Title: MDAR1 (Monodehydroascorbate reductase 1, peroxisomal) in Arabidopsis thaliana [Q9LFA3]

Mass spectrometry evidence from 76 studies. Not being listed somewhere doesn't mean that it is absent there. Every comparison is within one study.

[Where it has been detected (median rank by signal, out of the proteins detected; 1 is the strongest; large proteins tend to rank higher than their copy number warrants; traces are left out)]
- leaf epidermis | no. 73 of 3700 (1 study)
- cell suspension culture | no. 90 of 4800 (1 study)
- leaf epidermis (Arabidopsis thaliana with Fusarium graminearum) | no. 93 of 3600 (1 study)
- whole plant | no. 140 of 4600 (5 studies, 93 to 2200)
- seedling (Arabidopsis thaliana with Actinacidiphila bryophytorum) | no. 160 of 2400 (1 study)
- root | no. 230 of 4800 (7 studies, 130 to 450)
- seedling (Arabidopsis thaliana with Actinacidiphila cocklensis) | no. 160 of 2400 (1 study)
- leaf | no. 160 of 2100 (17 studies, middle half 140 to 290)
- seedling | no. 220 of 3900 (20 studies, middle half 170 to 360)
- cultured cells | no. 230 of 3500 (3 studies, 35 to 370)
- shoot | no. 300 of 4100 (6 studies, 190 to 440)
- rosette | no. 240 of 2500 (5 studies, 84 to 690)
- leaf trichomes | no. 250 of 940 (1 study)
- seed | no. 810 of 7800 (1 study)
- dry seed | no. 690 of 2800 (1 study)
- mature pollen | no. 1000 of 3700 (1 study)

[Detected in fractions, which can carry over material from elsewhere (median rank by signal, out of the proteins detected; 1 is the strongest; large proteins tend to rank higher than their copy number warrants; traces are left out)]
- hypocotyl, cytosol | no. 84 of 2900 (1 study)
- leaf, ammonium sulfate fraction | no. 63 of 1300 (1 study)
- leaf, apoplastic fluid | no. 78 of 1300 (1 study)
- cotyledon, soluble fraction | no. 96 of 1800 (1 study)
- leaf, soluble fraction | no. 100 of 2000 (2 studies, 80 to 120)
- leaf, membranes | no. 210 of 2600 (1 study)
- cell suspension culture, soluble fraction | no. 360 of 6000 (1 study)
- leaf apoplast, apoplastic fluid | no. 180 of 1400 (2 studies, 150 to 210)
- leaf apoplast, apoplastic fluid (Arabidopsis thaliana with Albugo laibachii) | no. 230 of 2000 (1 study)
- leaf, Golgi apparatus | no. 150 of 730 (1 study)
- rosette, apoplast | no. 210 of 820 (1 study)
- leaf apoplast, apoplastic fluid (Arabidopsis thaliana with Albugo candida) | no. 340 of 2000 (1 study)
- leaf, cell wall | no. 550 of 2300 (1 study)
- seed, monosomes | no. 920 of 6300 (1 study)
- cultured cells, clathrin-coated vesicles | no. 970 of 3400 (1 study)
- root, plasma membrane | no. 1200 of 4800 (1 study)
- seed, polysomes | no. 1400 of 5300 (1 study)

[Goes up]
- YFP-AFP2 overexpression vs dwa1 dwa2 double mutant, both in dwa1 dwa2 background [dry seeds of Arabidopsis thaliana]: 1.7-fold (n=3)
- 72 h white light vs 0 h (etiolated) [whole seedlings of Arabidopsis thaliana Col-0 grown 3 days in the dark]: 1.6-fold (n=3)
- 96 h white light vs 0 h (etiolated) [whole seedlings of Arabidopsis thaliana Col-0 grown 3 days in the dark]: 1.6-fold (n=3)
- 150 mM NaCl for 2 days vs untreated, in Col-0 [seedlings of Arabidopsis thaliana Col-0]: 1.8-fold (n=3)
- var1-1 mutant vs wild type, under cold stress at 12 °C [whole Arabidopsis thaliana plants]: 1.8-fold (n=3)

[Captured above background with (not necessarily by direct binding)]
- 3HA-FBW2 pull-down in ago1-27 mutant vs Col-0 control [anti-HA immunoprecipitates from Arabidopsis thaliana seedlings]: 5.7-fold (n=4)
- U1 snRNA pull-down vs lacZ control oligonucleotide [formaldehyde-crosslinked seedlings of Arabidopsis thaliana, snRNA pull-downs with biotinylated antisense oligonucleotides]: 5.1-fold (n=3)

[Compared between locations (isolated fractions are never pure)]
- purified trichomes vs trichome-depleted leaf [Arabidopsis thaliana]: 4.1-fold lower (n=4)